C2CD5, C2 calcium dependent domain containing 5, Sus scrofa

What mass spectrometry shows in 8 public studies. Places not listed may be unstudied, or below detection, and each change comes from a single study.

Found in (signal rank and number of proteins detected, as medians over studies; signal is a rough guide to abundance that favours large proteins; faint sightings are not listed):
- pituitary gland; #1900 of 6400 (1 study)
- proximal colon; #1800 of 3500 (1 study)
- pancreas; #3500 of 6500 (2 studies)
- caudate nucleus; #3100 of 5100 (1 study)
- pancreatic ductal organoids; #4000 of 8300 (1 study)
- liver; #3400 of 5600 (1 study)
- cerebral cortex; #3200 of 4600 (1 study)
- lung; #3900 of 6100 (1 study)